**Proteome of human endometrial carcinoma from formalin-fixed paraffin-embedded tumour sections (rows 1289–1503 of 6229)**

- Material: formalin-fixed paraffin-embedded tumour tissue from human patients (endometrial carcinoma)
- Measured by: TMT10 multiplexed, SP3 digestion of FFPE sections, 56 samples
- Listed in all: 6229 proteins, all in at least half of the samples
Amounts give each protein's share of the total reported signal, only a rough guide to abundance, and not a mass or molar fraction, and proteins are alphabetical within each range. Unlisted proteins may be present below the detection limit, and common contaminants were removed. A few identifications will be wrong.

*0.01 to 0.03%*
Alpha-1B-glycoprotein (A1BG) [P04217]; ATP-binding cassette sub-family F member 2 (ABCF2) [Q9UG63]; Actin-binding LIM protein 1 (ABLIM1) [O14639]; Acetyl-CoA carboxylase 1 (ACACA) [Q13085]; Long-chain-fatty-acid--CoA ligase 4 (ACSL4) [O60488]; Actin-like protein 6A (ACTL6A) [O96019]; Gamma-adducin (ADD3) [Q9UEY8]; Activity-dependent neuroprotector homeobox protein (ADNP) [Q9H2P0]; Adenylate kinase isoenzyme 1 (AK1) [P00568]; Adenylate kinase 4, mitochondrial (AK4) [P27144]; Aflatoxin B1 aldehyde reductase member 2 (AKR7A2) [O43488]; Aldehyde dehydrogenase X, mitochondrial (ALDH1B1) [P30837].
Succinate-semialdehyde dehydrogenase, mitochondrial (ALDH5A1) [P51649]; THO complex subunit 4 (ALYREF) [Q86V81]; AP-1 complex subunit gamma-1 (AP1G1) [O43747]; Serum amyloid P-component (APCS) [P02743]; Apolipoprotein E (APOE) [P02649]; Apolipoprotein L2 (APOL2) [Q9BQE5]; Adenine phosphoribosyltransferase (APRT) [P07741]; ADP-ribosylation factor GTPase-activating protein 1 (ARFGAP1) [Q8N6T3]; Brefeldin A-inhibited guanine nucleotide-exchange protein 1 (ARFGEF1) [Q9Y6D6]; Arginine and glutamate-rich protein 1 (ARGLU1) [Q9NWB6]; Actin-related protein 2/3 complex subunit 4 (ARPC4) [P59998]; Actin-related protein 2/3 complex subunit 5 (ARPC5) [O15511].
Argininosuccinate lyase (ASL) [P04424]; Endoplasmic reticulum transmembrane helix translocase (ATP13A1) [Q9HD20]; Sodium/potassium-transporting ATPase subunit beta-1 (ATP1B1) [P05026]; ATPase inhibitor, mitochondrial (ATP5IF1) [Q9UII2]; Transcriptional regulator ATRX (ATRX) [P46100]; Beta-2-microglobulin (B2M) [P61769]; BAG family molecular chaperone regulator 3 (BAG3) [O95817]; Biliverdin reductase A (BLVRA) [P53004]; Ribosome biogenesis protein BOP1 (BOP1) [Q14137]; BRO1 domain-containing protein BROX (BROX) [Q5VW32]; Complement component C9 (C9) [P02748]; Calcyclin-binding protein (CACYBP) [Q9HB71].
Calumenin (CALU) [O43852]; Adenylyl cyclase-associated protein 2 (CAP2) [P40123]; Peripheral plasma membrane protein CASK (CASK) [O14936]; Caveolin-1 (CAV1) [Q03135]; Chromobox protein homolog 1 (CBX1) [P83916]; PAT complex subunit CCDC47 (CCDC47) [Q96A33]; Coiled-coil domain-containing protein 86 (CCDC86) [Q9H6F5]; Complement decay-accelerating factor (CD55) [P08174]; Protein CDV3 homolog (CDV3) [Q9UKY7]; Ceramide transfer protein (CERT1) [Q9Y5P4]; Chitinase domain-containing protein 1 (CHID1) [Q9BWS9]; Creatine kinase U-type, mitochondrial (CKMT1A) [P12532].
UMP-CMP kinase (CMPK1) [P30085]; Collagen alpha-2(V) chain (COL5A2) [P05997]; Coactosin-like protein (COTL1) [Q14019]; Crk-like protein (CRKL) [P46109]; Cystatin-B (CSTB) [P04080]; Cleavage stimulation factor subunit 2 (CSTF2) [P33240]; C-terminal-binding protein 1 (CTBP1) [Q13363]; Cullin-3 (CUL3) [Q13618]; Cullin-4B (CUL4B) [Q13620]; NADH-cytochrome b5 reductase 1 (CYB5R1) [Q9UHQ9]; CYFIP-related Rac1 interactor B (CYRIB) [Q9NUQ9]; Dolichyl-diphosphooligosaccharide--protein glycosyltransferase 48 kDa subunit (DDOST) [P39656].
Probable ATP-dependent RNA helicase DDX27 (DDX27) [Q96GQ7]; DnaJ homolog subfamily C member 13 (DNAJC13) [O75165]; Developmentally-regulated GTP-binding protein 1 (DRG1) [Q9Y295]; Dynein light chain 1, cytoplasmic (DYNLL1) [P63167]; Proteasome adapter and scaffold protein ECM29 (ECPAS) [Q5VYK3]; Eukaryotic translation initiation factor 2A (EIF2A) [Q9BY44]; Eukaryotic translation initiation factor 3 subunit D (EIF3D) [O15371]; Eukaryotic translation initiation factor 3 subunit E (EIF3E) [P60228]; Elongin-A (ELOA) [Q14241]; Emerin (EMD) [P50402]; Epidermal growth factor receptor substrate 15-like 1 (EPS15L1) [Q9UBC2]; Erbin (ERBIN) [Q96RT1].
ELKS/Rab6-interacting/CAST family member 1 (ERC1) [Q8IUD2]; ERO1-like protein alpha (ERO1A) [Q96HE7]; Fatty acid-binding protein, heart (FABP3) [P05413]; Protein FAM136A (FAM136A) [Q96C01]; FERM, ARHGEF and pleckstrin domain-containing protein 1 (FARP1) [Q9Y4F1]; Peptidyl-prolyl cis-trans isomerase FKBP10 (FKBP10) [Q96AY3]; Peptidyl-prolyl cis-trans isomerase FKBP9 (FKBP9) [O95302]; Formin-binding protein 1 (FNBP1) [Q96RU3]; Ferritin light chain (FTL) [P02792]; Lysosomal alpha-glucosidase (GAA) [P10253]; Polypeptide N-acetylgalactosaminyltransferase 2 (GALNT2) [Q10471]; Glutaryl-CoA dehydrogenase, mitochondrial (GCDH) [Q92947].
GRB10-interacting GYF protein 2 (GIGYF2) [Q6Y7W6]; GDP-mannose 4,6 dehydratase (GMDS) [O60547]; Mannose-1-phosphate guanylyltransferase catalytic subunit beta (GMPPB) [Q9Y5P6]; Guanine nucleotide-binding protein G(I)/G(S)/G(T) subunit beta-1 (GNB1) [P62873]; Guanine nucleotide-binding protein-like 1 (GNL1) [P36915]; Guanine nucleotide-binding protein-like 3 (GNL3) [Q9BVP2]; Golgin subfamily A member 5 (GOLGA5) [Q8TBA6]; Glutathione peroxidase 1 (GPX1) [P07203]; GTP-binding protein 4 (GTPBP4) [Q9BZE4]; Beta-hexosaminidase subunit beta (HEXB) [P07686]; Hepatocyte growth factor-regulated tyrosine kinase substrate (HGS) [O14964]; 3-hydroxyisobutyrate dehydrogenase, mitochondrial (HIBADH) [P31937].
Huntingtin-interacting protein 1-related protein (HIP1R) [O75146]; HLA class I histocompatibility antigen, B alpha chain (HLA-B) [P01889]; HLA class II histocompatibility antigen, DRB1 beta chain (HLA-DRB1) [P01911]; Histamine N-methyltransferase (HNMT) [P50135]; 17S U2 SnRNP complex component HTATSF1 (HTATSF1) [O43719]; Intercellular adhesion molecule 1 (ICAM1) [P05362]; Insulin-like growth factor-binding protein 7 (IGFBP7) [Q16270]; Inositol 1,4,5-triphosphate receptor associated 1 (IRAG1) [Q9Y6F6]; Isochorismatase domain-containing protein 1 (ISOC1) [Q96CN7]; IST1 homolog (IST1) [P53990]; Isovaleryl-CoA dehydrogenase, mitochondrial (IVD) [P26440]; Immunoglobulin J chain (JCHAIN) [P01591].
Importin subunit alpha-1 (KPNA2) [P52292]; La-related protein 7 (LARP7) [Q4G0J3]; Alpha-2-macroglobulin receptor-associated protein (LRPAP1) [P30533]; Leucine zipper protein 1 (LUZP1) [Q86V48]; Acyl-protein thioesterase 1 (LYPLA1) [O75608]; Mitotic spindle assembly checkpoint protein MAD1 (MAD1L1) [Q9Y6D9]; DNA replication licensing factor MCM5 (MCM5) [P33992]; Mediator of DNA damage checkpoint protein 1 (MDC1) [Q14676]; NAD-dependent malic enzyme, mitochondrial (ME2) [P23368]; Methionine aminopeptidase 2 (METAP2) [P50579]; Malectin (MLEC) [Q14165]; Methylmalonyl-CoA mutase, mitochondrial (MMUT) [P22033].
Cytochrome c oxidase subunit 2 (MT-CO2) [P00403]; Metastasis-associated protein MTA1 (MTA1) [Q13330]; Unconventional myosin-Ie (MYO1E) [Q12965]; Nicotinate phosphoribosyltransferase (NAPRT) [Q6XQN6]; NAD(P)H-hydrate epimerase (NAXE) [Q8NCW5]; Nuclear receptor corepressor 1 (NCOR1) [O75376]; Protein NDRG1 (NDRG1) [Q92597]; NADH dehydrogenase [ubiquinone] flavoprotein 2, mitochondrial (NDUFV2) [P19404]; Nuclear factor NF-kappa-B p100 subunit (NFKB2) [Q00653]; Protein NipSnap homolog 2 (NIPSNAP2) [O75323]; BOS complex subunit NOMO2 (NOMO2) [Q5JPE7]; Sterol-4-alpha-carboxylate 3-dehydrogenase, decarboxylating (NSDHL) [Q15738].
Cancer-related nucleoside-triphosphatase (NTPCR) [Q9BSD7]; FMR1-interacting protein NUFIP2 (NUFIP2) [Q7Z417]; Nuclear RNA export factor 1 (NXF1) [Q9UBU9]; Platelet-activating factor acetylhydrolase IB subunit beta (PAFAH1B1) [P43034]; Pericentriolar material 1 protein (PCM1) [Q15154]; Protein-L-isoaspartate(D-aspartate) O-methyltransferase (PCMT1) [P22061]; Choline-phosphate cytidylyltransferase A (PCYT1A) [P49585]; PDZ and LIM domain protein 3 (PDLIM3) [Q53GG5]; Sister chromatid cohesion protein PDS5 homolog B (PDS5B) [Q9NTI5]; Astrocytic phosphoprotein PEA-15 (PEA15) [Q15121]; Progesterone receptor (PGR) [P06401]; Membrane-associated progesterone receptor component 1 (PGRMC1) [O00264].
Phosphatidylinositol transfer protein beta isoform (PITPNB) [P48739]; Polyribonucleotide nucleotidyltransferase 1, mitochondrial (PNPT1) [Q8TCS8]; NADPH--cytochrome P450 reductase (POR) [P16435]; Protein phosphatase methylesterase 1 (PPME1) [Q9Y570]; Thioredoxin-dependent peroxide reductase, mitochondrial (PRDX3) [P30048]; Proteasome subunit beta type-2 (PSMB2) [P49721]; 26S proteasome regulatory subunit 6B (PSMC4) [P43686]; 26S proteasome non-ATPase regulatory subunit 12 (PSMD12) [O00232]; 26S proteasome non-ATPase regulatory subunit 9 (PSMD9) [O00233]; Prothymosin alpha (PTMA) [P06454]; Receptor-type tyrosine-protein phosphatase F (PTPRF) [P10586]; Partner of Y14 and mago (PYM1) [Q9BRP8].
Sulfhydryl oxidase 1 (QSOX1) [O00391]; Ras-related protein Rab-1B (RAB1B) [Q9H0U4]; Rab3 GTPase-activating protein non-catalytic subunit (RAB3GAP2) [Q9H2M9]; Ras-related protein Rab-6A (RAB6A) [P20340]; Rab GTPase-activating protein 1 (RABGAP1) [Q9Y3P9]; Histone-binding protein RBBP7 (RBBP7) [Q16576]; Splicing factor 45 (RBM17) [Q96I25]; Pre-mRNA-splicing factor RBM22 (RBM22) [Q9NW64]; RNA-binding protein 26 (RBM26) [Q5T8P6]; Reticulocalbin-1 (RCN1) [Q15293]; Rho-related GTP-binding protein RhoG (RHOG) [P84095]; Aminopeptidase B (RNPEP) [Q9H4A4].
Large ribosomal subunit protein eL37 (RPL37) [P61927]; RNA transcription, translation and transport factor protein (RTRAF) [Q9Y224]; Protein S100-A8 (S100A8) [P05109]; Scaffold attachment factor B2 (SAFB2) [Q14151]; Serine--tRNA ligase, cytoplasmic (SARS1) [P49591]; Splicing factor, arginine/serine-rich 19 (SCAF1) [Q9H7N4]; Protein transport protein Sec24D (SEC24D) [O94855]; Serpin B6 (SERPINB6) [P35237]; Superkiller complex protein 3 (SKIC3) [Q6PGP7]; Antileukoproteinase (SLPI) [P03973]; Beta-2-syntrophin (SNTB2) [Q13425]; Sorting nexin-1 (SNX1) [Q13596].
Sorting nexin-3 (SNX3) [O60493]; Vinexin (SORBS3) [O60504]; sp; Signal peptidase complex subunit 2 (SPCS2) [Q15005]; Cytospin-B (SPECC1) [Q5M775]; Signal recognition particle subunit SRP68 (SRP68) [Q9UHB9]; Serine/arginine-rich splicing factor 7 (SRSF7) [Q16629]; Signal transducer and activator of transcription 3 (STAT3) [P40763]; Syntaxin-binding protein 2 (STXBP2) [Q15833]; Nesprin-1 (SYNE1) [Q8NF91]; Tapasin (TAPBP) [O15533]; Tubulin-folding cofactor B (TBCB) [Q99426].
Thimet oligopeptidase (THOP1) [P52888]; Thrombospondin type-1 domain-containing protein 4 (THSD4) [Q6ZMP0]; Nucleolysin TIAR (TIAL1) [Q01085]; Voltage-gated monoatomic cation channel TMEM109 (TMEM109) [Q9BVC6]; TATA element modulatory factor (TMF1) [P82094]; Tripeptidyl-peptidase 2 (TPP2) [P29144]; TRIO and F-actin-binding protein (TRIOBP) [Q9H2D6]; Thyroid receptor-interacting protein 11 (TRIP11) [Q15643]; Translin-associated protein X (TSNAX) [Q99598]; Thioredoxin-like protein 1 (TXNL1) [O43396]; Ubiquitin-like modifier-activating enzyme 6 (UBA6) [A0AVT1]; Ubiquitin carboxyl-terminal hydrolase isozyme L1 (UCHL1) [P09936].
Cytochrome b-c1 complex subunit Rieske, mitochondrial (UQCRFS1) [P47985]; Prefoldin subunit 3 (VBP1) [P61758]; von Willebrand factor A domain-containing protein 5A (VWA5A) [O00534]; von Willebrand factor A domain-containing protein 8 (VWA8) [A3KMH1]; pre-mRNA 3' end processing protein WDR33 (WDR33) [Q9C0J8]; WD repeat-containing protein 82 (WDR82) [Q6UXN9]; Exportin-7 (XPO7) [Q9UIA9]; DNA repair protein XRCC1 (XRCC1) [P18887]; Transcriptional coactivator YAP1 (YAP1) [P46937]; Synaptobrevin homolog YKT6 (YKT6) [O15498]; Zinc finger CCCH domain-containing protein 14 (ZC3H14) [Q6PJT7].